== 3-Aminobutanoic acid ==

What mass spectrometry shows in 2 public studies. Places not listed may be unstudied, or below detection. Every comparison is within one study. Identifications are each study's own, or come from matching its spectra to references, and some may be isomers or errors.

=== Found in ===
blood serum (Homo sapiens) [1 study]
urine (Homo sapiens) [1 study]
blood plasma (Mus musculus) [1 study]